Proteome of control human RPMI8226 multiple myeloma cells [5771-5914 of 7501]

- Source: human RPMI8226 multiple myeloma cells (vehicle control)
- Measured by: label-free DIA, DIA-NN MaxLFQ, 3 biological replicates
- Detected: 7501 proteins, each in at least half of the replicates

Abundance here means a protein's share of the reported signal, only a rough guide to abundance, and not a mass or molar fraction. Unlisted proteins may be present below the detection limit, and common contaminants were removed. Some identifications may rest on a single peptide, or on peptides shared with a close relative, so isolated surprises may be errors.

{"gene": "P2RX5", "accession": "Q93086", "description": "P2X purinoceptor 5", "share (ppm)": 6.5, "found_in": "3/3"}
{"gene": "BLOC1S6", "accession": "Q9UL45", "description": "Biogenesis of lysosome-related organelles complex 1 subunit 6", "share (ppm)": 6.5, "found_in": "3/3"}
{"gene": "TFPT", "accession": "P0C1Z6", "description": "TCF3 fusion partner", "share (ppm)": 6.5, "found_in": "3/3"}
{"gene": "CABLES1", "accession": "Q8TDN4", "description": "CDK5 and ABL1 enzyme substrate 1", "share (ppm)": 6.5, "found_in": "3/3"}
{"gene": "SNRNP48", "accession": "Q6IEG0", "description": "U11/U12 small nuclear ribonucleoprotein 48 kDa protein", "share (ppm)": 6.5, "found_in": "3/3"}
{"gene": "VPS35L", "accession": "Q7Z3J2", "description": "VPS35 endosomal protein-sorting factor-like", "share (ppm)": 6.5, "found_in": "3/3"}
{"gene": "MIS18BP1", "accession": "Q6P0N0", "description": "Mis18-binding protein 1", "share (ppm)": 6.5, "found_in": "3/3"}
{"gene": "NTAN1", "accession": "Q96AB6", "description": "Protein N-terminal asparagine amidohydrolase", "share (ppm)": 6.5, "found_in": "3/3"}
{"gene": "SGPL1", "accession": "O95470", "description": "Sphingosine-1-phosphate lyase 1", "share (ppm)": 6.5, "found_in": "3/3"}
{"gene": "SLC25A26", "accession": "Q70HW3", "description": "Mitochondrial S-adenosylmethionine carrier protein", "share (ppm)": 6.5, "found_in": "3/3"}
{"gene": "MZT2A", "accession": "Q6P582", "description": "Mitotic-spindle organizing protein 2A", "share (ppm)": 6.5, "found_in": "2/3"}
{"gene": "RAVER2", "accession": "Q9HCJ3", "description": "Ribonucleoprotein PTB-binding 2", "share (ppm)": 6.5, "found_in": "3/3"}
{"gene": "SV2B", "accession": "Q7L1I2", "description": "Synaptic vesicle glycoprotein 2B", "share (ppm)": 6.5, "found_in": "3/3"}
{"gene": "KIAA0040", "accession": "Q15053", "description": "Uncharacterized protein KIAA0040", "share (ppm)": 6.5, "found_in": "3/3"}
{"gene": "AKTIP", "accession": "Q9H8T0", "description": "AKT-interacting protein", "share (ppm)": 6.5, "found_in": "3/3"}
{"gene": "AP4M1", "accession": "O00189", "description": "AP-4 complex subunit mu-1", "share (ppm)": 6.5, "found_in": "3/3"}
{"gene": "CADPS2", "accession": "Q86UW7", "description": "Calcium-dependent secretion activator 2", "share (ppm)": 6.5, "found_in": "3/3"}
{"gene": "CNST", "accession": "Q6PJW8", "description": "Consortin", "share (ppm)": 6.5, "found_in": "3/3"}
{"gene": "R3HCC1", "accession": "Q9Y3T6", "description": "R3H and coiled-coil domain-containing protein 1", "share (ppm)": 6.4, "found_in": "3/3"}
{"gene": "NFATC3", "accession": "Q12968", "description": "Nuclear factor of activated T-cells, cytoplasmic 3", "share (ppm)": 6.4, "found_in": "3/3"}
{"gene": "PJA2", "accession": "O43164", "description": "E3 ubiquitin-protein ligase Praja-2", "share (ppm)": 6.4, "found_in": "3/3"}
{"gene": "RFWD3", "accession": "Q6PCD5", "description": "E3 ubiquitin-protein ligase RFWD3", "share (ppm)": 6.4, "found_in": "3/3"}
{"gene": "PHYKPL", "accession": "Q8IUZ5", "description": "5-phosphohydroxy-L-lysine phospho-lyase", "share (ppm)": 6.4, "found_in": "3/3"}
{"gene": "PIP4P2", "accession": "Q8N4L2", "description": "Type 2 phosphatidylinositol 4,5-bisphosphate 4-phosphatase", "share (ppm)": 6.4, "found_in": "3/3"}
{"gene": "GNE", "accession": "Q9Y223", "description": "Bifunctional UDP-N-acetylglucosamine 2-epimerase/N-acetylmannosamine kinase", "share (ppm)": 6.4, "found_in": "3/3"}
{"gene": "ING3", "accession": "Q9NXR8", "description": "Inhibitor of growth protein 3", "share (ppm)": 6.4, "found_in": "3/3"}
{"gene": "AP5B1", "accession": "Q2VPB7", "description": "AP-5 complex subunit beta-1", "share (ppm)": 6.4, "found_in": "3/3"}
{"gene": "MLLT6", "accession": "P55198", "description": "Protein AF-17", "share (ppm)": 6.4, "found_in": "3/3"}
{"gene": "SPINT1", "accession": "O43278", "description": "Kunitz-type protease inhibitor 1", "share (ppm)": 6.4, "found_in": "3/3"}
{"gene": "CDK8", "accession": "P49336", "description": "Cyclin-dependent kinase 8", "share (ppm)": 6.4, "found_in": "3/3"}
{"gene": "UPP1", "accession": "Q16831", "description": "Uridine phosphorylase 1", "share (ppm)": 6.4, "found_in": "3/3"}
{"gene": "MRPL33", "accession": "O75394", "description": "Large ribosomal subunit protein bL33m", "share (ppm)": 6.4, "found_in": "3/3"}
{"gene": "NEK1", "accession": "Q96PY6", "description": "Serine/threonine-protein kinase Nek1", "share (ppm)": 6.4, "found_in": "3/3"}
{"gene": "ISCA1", "accession": "Q9BUE6", "description": "Iron-sulfur cluster assembly 1 homolog, mitochondrial", "share (ppm)": 6.4, "found_in": "3/3"}
{"gene": "P4HTM", "accession": "Q9NXG6", "description": "Transmembrane prolyl 4-hydroxylase", "share (ppm)": 6.4, "found_in": "3/3"}
{"gene": "FBXW9", "accession": "Q5XUX1", "description": "F-box/WD repeat-containing protein 9", "share (ppm)": 6.4, "found_in": "3/3"}
{"gene": "PIGX", "accession": "Q8TBF5", "description": "GPI alpha-1,4-mannosyltransferase I, stabilizing subunit", "share (ppm)": 6.4, "found_in": "3/3"}
{"gene": "HAUS4", "accession": "Q9H6D7", "description": "HAUS augmin-like complex subunit 4", "share (ppm)": 6.4, "found_in": "3/3"}
{"gene": "ALKBH4", "accession": "Q9NXW9", "description": "Alpha-ketoglutarate-dependent dioxygenase alkB homolog 4", "share (ppm)": 6.4, "found_in": "3/3"}
{"gene": "TUT4", "accession": "Q5TAX3", "description": "Terminal uridylyltransferase 4", "share (ppm)": 6.4, "found_in": "3/3"}
{"gene": "LMTK2", "accession": "Q8IWU2", "description": "Serine/threonine-protein kinase LMTK2", "share (ppm)": 6.4, "found_in": "3/3"}
{"gene": "TONSL", "accession": "Q96HA7", "description": "Tonsoku-like protein", "share (ppm)": 6.4, "found_in": "3/3"}
{"gene": "MED29", "accession": "Q9NX70", "description": "Mediator of RNA polymerase II transcription subunit 29", "share (ppm)": 6.4, "found_in": "3/3"}
{"gene": "TAPT1", "accession": "Q6NXT6", "description": "Transmembrane anterior posterior transformation protein 1 homolog", "share (ppm)": 6.3, "found_in": "3/3"}
{"gene": "GPBP1", "accession": "Q86WP2", "description": "Vasculin", "share (ppm)": 6.3, "found_in": "3/3"}
{"gene": "POT1", "accession": "Q9NUX5", "description": "Protection of telomeres protein 1", "share (ppm)": 6.3, "found_in": "3/3"}
{"gene": "KANSL1", "accession": "Q7Z3B3", "description": "KAT8 regulatory NSL complex subunit 1", "share (ppm)": 6.3, "found_in": "3/3"}
{"gene": "MRFAP1", "accession": "Q9Y605", "description": "MORF4 family-associated protein 1", "share (ppm)": 6.3, "found_in": "3/3"}
{"gene": "AFF4", "accession": "Q9UHB7", "description": "AF4/FMR2 family member 4", "share (ppm)": 6.3, "found_in": "3/3"}
{"gene": "BCL11A", "accession": "Q9H165", "description": "BCL11 transcription factor A", "share (ppm)": 6.3, "found_in": "3/3"}
{"gene": "CAMKMT", "accession": "Q7Z624", "description": "Calmodulin-lysine N-methyltransferase", "share (ppm)": 6.3, "found_in": "3/3"}
{"gene": "EIF2AK4", "accession": "Q9P2K8", "description": "eIF-2-alpha kinase GCN2", "share (ppm)": 6.3, "found_in": "3/3"}
{"gene": "ZMYM2", "accession": "Q9UBW7", "description": "Zinc finger MYM-type protein 2", "share (ppm)": 6.3, "found_in": "3/3"}
{"gene": "Q6ZSR9", "accession": "Q6ZSR9", "description": "Uncharacterized protein FLJ45252", "share (ppm)": 6.3, "found_in": "3/3"}
{"gene": "POGK", "accession": "Q9P215", "description": "Pogo transposable element with KRAB domain", "share (ppm)": 6.3, "found_in": "3/3"}
{"gene": "IBTK", "accession": "Q9P2D0", "description": "Inhibitor of Bruton tyrosine kinase", "share (ppm)": 6.3, "found_in": "3/3"}
{"gene": "ATG4A", "accession": "Q8WYN0", "description": "Cysteine protease ATG4A", "share (ppm)": 6.3, "found_in": "3/3"}
{"gene": "ZHX2", "accession": "Q9Y6X8", "description": "Zinc fingers and homeoboxes protein 2", "share (ppm)": 6.3, "found_in": "3/3"}
{"gene": "SIRT3", "accession": "Q9NTG7", "description": "NAD-dependent protein deacetylase sirtuin-3, mitochondrial", "share (ppm)": 6.3, "found_in": "3/3"}
{"gene": "TUBB2A", "accession": "Q13885", "description": "Tubulin beta-2A chain", "share (ppm)": 6.3, "found_in": "3/3"}
{"gene": "CUL9", "accession": "Q8IWT3", "description": "Cullin-9", "share (ppm)": 6.3, "found_in": "3/3"}
{"gene": "GATC", "accession": "O43716", "description": "Glutamyl-tRNA(Gln) amidotransferase subunit C, mitochondrial", "share (ppm)": 6.3, "found_in": "3/3"}
{"gene": "TBC1D10C", "accession": "Q8IV04", "description": "Carabin", "share (ppm)": 6.2, "found_in": "3/3"}
{"gene": "TPRN", "accession": "Q4KMQ1", "description": "Taperin", "share (ppm)": 6.2, "found_in": "3/3"}
{"gene": "MFSD6", "accession": "Q6ZSS7", "description": "Major facilitator superfamily domain-containing protein 6", "share (ppm)": 6.2, "found_in": "3/3"}
{"gene": "RAD54B", "accession": "Q9Y620", "description": "DNA repair and recombination protein RAD54B", "share (ppm)": 6.2, "found_in": "3/3"}
{"gene": "ZFYVE16", "accession": "Q7Z3T8", "description": "Zinc finger FYVE domain-containing protein 16", "share (ppm)": 6.2, "found_in": "3/3"}
{"gene": "SWAP70", "accession": "Q9UH65", "description": "Switch-associated protein 70", "share (ppm)": 6.2, "found_in": "3/3"}
{"gene": "SPTLC3", "accession": "Q9NUV7", "description": "Serine palmitoyltransferase 3", "share (ppm)": 6.2, "found_in": "3/3"}
{"gene": "SLC26A6", "accession": "Q9BXS9", "description": "Solute carrier family 26 member 6", "share (ppm)": 6.2, "found_in": "3/3"}
{"gene": "NOTCH1", "accession": "P46531", "description": "Neurogenic locus notch homolog protein 1", "share (ppm)": 6.2, "found_in": "3/3"}
{"gene": "ZDHHC13", "accession": "Q8IUH4", "description": "Palmitoyltransferase ZDHHC13", "share (ppm)": 6.2, "found_in": "3/3"}
{"gene": "TANGO6", "accession": "Q9C0B7", "description": "Transport and Golgi organization protein 6 homolog", "share (ppm)": 6.2, "found_in": "3/3"}
{"gene": "AAMDC", "accession": "Q9H7C9", "description": "Mth938 domain-containing protein", "share (ppm)": 6.2, "found_in": "3/3"}
{"gene": "HMGN1", "accession": "P05114", "description": "Non-histone chromosomal protein HMG-14", "share (ppm)": 6.2, "found_in": "3/3"}
{"gene": "ANKRD27", "accession": "Q96NW4", "description": "Ankyrin repeat domain-containing protein 27", "share (ppm)": 6.2, "found_in": "3/3"}
{"gene": "CHPF2", "accession": "Q9P2E5", "description": "Chondroitin sulfate glucuronyltransferase", "share (ppm)": 6.2, "found_in": "3/3"}
{"gene": "NEO1", "accession": "Q92859", "description": "Neogenin", "share (ppm)": 6.2, "found_in": "3/3"}
{"gene": "VPS37A", "accession": "Q8NEZ2", "description": "Vacuolar protein sorting-associated protein 37A", "share (ppm)": 6.1, "found_in": "3/3"}
{"gene": "FAM8A1", "accession": "Q9UBU6", "description": "Protein FAM8A1", "share (ppm)": 6.1, "found_in": "3/3"}
{"gene": "FBXO5", "accession": "Q9UKT4", "description": "F-box only protein 5", "share (ppm)": 6.1, "found_in": "3/3"}
{"gene": "KLF3", "accession": "P57682", "description": "Krueppel-like factor 3", "share (ppm)": 6.1, "found_in": "3/3"}
{"gene": "RNF138", "accession": "Q8WVD3", "description": "E3 ubiquitin-protein ligase RNF138", "share (ppm)": 6.1, "found_in": "3/3"}
{"gene": "NDUFB7", "accession": "P17568", "description": "NADH dehydrogenase [ubiquinone] 1 beta subcomplex subunit 7", "share (ppm)": 6.1, "found_in": "3/3"}
{"gene": "WDR11", "accession": "Q9BZH6", "description": "WD repeat-containing protein 11", "share (ppm)": 6.1, "found_in": "3/3"}
{"gene": "DHX34", "accession": "Q14147", "description": "Probable ATP-dependent RNA helicase DHX34", "share (ppm)": 6.1, "found_in": "3/3"}
{"gene": "MTFR1L", "accession": "Q9H019", "description": "Mitochondrial fission regulator 1-like", "share (ppm)": 6.1, "found_in": "3/3"}
{"gene": "ZCRB1", "accession": "Q8TBF4", "description": "Zinc finger CCHC-type and RNA-binding motif-containing protein 1", "share (ppm)": 6.1, "found_in": "3/3"}
{"gene": "HAUS1", "accession": "Q96CS2", "description": "HAUS augmin-like complex subunit 1", "share (ppm)": 6.1, "found_in": "3/3"}
{"gene": "TRAPPC9", "accession": "Q96Q05", "description": "Trafficking protein particle complex subunit 9", "share (ppm)": 6.1, "found_in": "3/3"}
{"gene": "COMMD5", "accession": "Q9GZQ3", "description": "COMM domain-containing protein 5", "share (ppm)": 6.1, "found_in": "3/3"}
{"gene": "YES1", "accession": "P07947", "description": "Tyrosine-protein kinase Yes", "share (ppm)": 6.1, "found_in": "3/3"}
{"gene": "STK11IP", "accession": "Q8N1F8", "description": "Serine/threonine-protein kinase 11-interacting protein", "share (ppm)": 6.1, "found_in": "3/3"}
{"gene": "GNB1L", "accession": "Q9BYB4", "description": "Guanine nucleotide-binding protein subunit beta-like protein 1", "share (ppm)": 6.1, "found_in": "3/3"}
{"gene": "ATP6V0A2", "accession": "Q9Y487", "description": "V-type proton ATPase 116 kDa subunit a 2", "share (ppm)": 6.1, "found_in": "3/3"}
{"gene": "DPH7", "accession": "Q9BTV6", "description": "Diphthine methyltransferase", "share (ppm)": 6.1, "found_in": "3/3"}
{"gene": "PITPNC1", "accession": "Q9UKF7", "description": "Cytoplasmic phosphatidylinositol transfer protein 1", "share (ppm)": 6.1, "found_in": "3/3"}
{"gene": "NFKBIE", "accession": "O00221", "description": "NF-kappa-B inhibitor epsilon", "share (ppm)": 6.1, "found_in": "3/3"}
{"gene": "BOLA1", "accession": "Q9Y3E2", "description": "BolA-like protein 1", "share (ppm)": 6, "found_in": "3/3"}
{"gene": "TMEM259", "accession": "Q4ZIN3", "description": "Membralin", "share (ppm)": 6, "found_in": "3/3"}
{"gene": "ZKSCAN8", "accession": "Q15776", "description": "Zinc finger protein with KRAB and SCAN domains 8", "share (ppm)": 6, "found_in": "3/3"}
{"gene": "CCNC", "accession": "P24863", "description": "Cyclin-C", "share (ppm)": 6, "found_in": "3/3"}
{"gene": "AZGP1", "accession": "P25311", "description": "Zinc-alpha-2-glycoprotein", "share (ppm)": 6, "found_in": "3/3"}
{"gene": "ARHGAP9", "accession": "Q9BRR9", "description": "Rho GTPase-activating protein 9", "share (ppm)": 6, "found_in": "3/3"}
{"gene": "COX18", "accession": "Q8N8Q8", "description": "Cytochrome c oxidase assembly protein COX18, mitochondrial", "share (ppm)": 6, "found_in": "3/3"}
{"gene": "LCMT2", "accession": "O60294", "description": "tRNA wybutosine-synthesizing protein 4", "share (ppm)": 6, "found_in": "3/3"}
{"gene": "CENPV", "accession": "Q7Z7K6", "description": "Centromere protein V", "share (ppm)": 6, "found_in": "3/3"}
{"gene": "RAI1", "accession": "Q7Z5J4", "description": "Retinoic acid-induced protein 1", "share (ppm)": 6, "found_in": "3/3"}
{"gene": "DENND2D", "accession": "Q9H6A0", "description": "DENN domain-containing protein 2D", "share (ppm)": 6, "found_in": "3/3"}
{"gene": "ARHGEF11", "accession": "O15085", "description": "Rho guanine nucleotide exchange factor 11", "share (ppm)": 6, "found_in": "3/3"}
{"gene": "ASAP2", "accession": "O43150", "description": "Arf-GAP with SH3 domain, ANK repeat and PH domain-containing protein 2", "share (ppm)": 6, "found_in": "3/3"}
{"gene": "HELB", "accession": "Q8NG08", "description": "DNA helicase B", "share (ppm)": 6, "found_in": "3/3"}
{"gene": "TRMT10A", "accession": "Q8TBZ6", "description": "tRNA methyltransferase 10 homolog A", "share (ppm)": 6, "found_in": "3/3"}
{"gene": "RUFY3", "accession": "Q7L099", "description": "Protein RUFY3", "share (ppm)": 6, "found_in": "3/3"}
{"gene": "TLR7", "accession": "Q9NYK1", "description": "Toll-like receptor 7", "share (ppm)": 6, "found_in": "3/3"}
{"gene": "TXNDC16", "accession": "Q9P2K2", "description": "Thioredoxin domain-containing protein 16", "share (ppm)": 6, "found_in": "3/3"}
{"gene": "ROGDI", "accession": "Q9GZN7", "description": "Protein rogdi homolog", "share (ppm)": 6, "found_in": "3/3"}
{"gene": "CCR2", "accession": "P41597", "description": "C-C chemokine receptor type 2", "share (ppm)": 6, "found_in": "3/3"}
{"gene": "ENTPD2", "accession": "Q9Y5L3", "description": "Ectonucleoside triphosphate diphosphohydrolase 2", "share (ppm)": 6, "found_in": "3/3"}
{"gene": "CENATAC", "accession": "Q86UT8", "description": "Centrosomal AT-AC splicing factor", "share (ppm)": 6, "found_in": "3/3"}
{"gene": "RBM18", "accession": "Q96H35", "description": "Probable RNA-binding protein 18", "share (ppm)": 6, "found_in": "3/3"}
{"gene": "NRBF2", "accession": "Q96F24", "description": "Nuclear receptor-binding factor 2", "share (ppm)": 6, "found_in": "3/3"}
{"gene": "PAIP2", "accession": "Q9BPZ3", "description": "Polyadenylate-binding protein-interacting protein 2", "share (ppm)": 6, "found_in": "3/3"}
{"gene": "SIK3", "accession": "Q9Y2K2", "description": "Serine/threonine-protein kinase SIK3", "share (ppm)": 6, "found_in": "3/3"}
{"gene": "MARCKSL1", "accession": "P49006", "description": "MARCKS-related protein", "share (ppm)": 6, "found_in": "3/3"}
{"gene": "CORO1B", "accession": "Q9BR76", "description": "Coronin-1B", "share (ppm)": 6, "found_in": "3/3"}
{"gene": "CINP", "accession": "Q9BW66", "description": "Cyclin-dependent kinase 2-interacting protein", "share (ppm)": 5.9, "found_in": "3/3"}
{"gene": "ANKLE2", "accession": "Q86XL3", "description": "Ankyrin repeat and LEM domain-containing protein 2", "share (ppm)": 5.9, "found_in": "3/3"}
{"gene": "LLGL2", "accession": "Q6P1M3", "description": "LLGL scribble cell polarity complex component 2", "share (ppm)": 5.9, "found_in": "3/3"}
{"gene": "MIB1", "accession": "Q86YT6", "description": "E3 ubiquitin-protein ligase MIB1", "share (ppm)": 5.9, "found_in": "3/3"}
{"gene": "NME4", "accession": "O00746", "description": "Nucleoside diphosphate kinase, mitochondrial", "share (ppm)": 5.9, "found_in": "3/3"}
{"gene": "TADA3", "accession": "O75528", "description": "Transcriptional adapter 3", "share (ppm)": 5.9, "found_in": "3/3"}
{"gene": "MX2", "accession": "P20592", "description": "Interferon-induced GTP-binding protein Mx2", "share (ppm)": 5.9, "found_in": "3/3"}
{"gene": "STK39", "accession": "Q9UEW8", "description": "STE20/SPS1-related proline-alanine-rich protein kinase", "share (ppm)": 5.9, "found_in": "3/3"}
{"gene": "PTPRK", "accession": "Q15262", "description": "Receptor-type tyrosine-protein phosphatase kappa", "share (ppm)": 5.9, "found_in": "3/3"}
{"gene": "DSTYK", "accession": "Q6XUX3", "description": "Dual serine/threonine and tyrosine protein kinase", "share (ppm)": 5.9, "found_in": "3/3"}
{"gene": "MAU2", "accession": "Q9Y6X3", "description": "MAU2 chromatid cohesion factor homolog", "share (ppm)": 5.9, "found_in": "3/3"}
{"gene": "KCNH2/KCNH6/KCNH7", "accession": "Q12809", "description": "Voltage-gated inwardly rectifying potassium channel KCNH2", "share (ppm)": 5.9, "found_in": "3/3"}
{"gene": "CREBBP", "accession": "Q92793", "description": "CREB-binding protein", "share (ppm)": 5.9, "found_in": "3/3"}
{"gene": "CCDC186", "accession": "Q7Z3E2", "description": "Coiled-coil domain-containing protein 186", "share (ppm)": 5.9, "found_in": "3/3"}
{"gene": "SEPSECS", "accession": "Q9HD40", "description": "O-phosphoseryl-tRNA(Sec) selenium transferase", "share (ppm)": 5.8, "found_in": "3/3"}
{"gene": "ICMT", "accession": "O60725", "description": "Protein-S-isoprenylcysteine O-methyltransferase", "share (ppm)": 5.8, "found_in": "3/3"}
{"gene": "PIEZO1", "accession": "Q92508", "description": "Piezo-type mechanosensitive ion channel component 1", "share (ppm)": 5.8, "found_in": "3/3"}
{"gene": "CD68", "accession": "P34810", "description": "Macrosialin", "share (ppm)": 5.8, "found_in": "3/3"}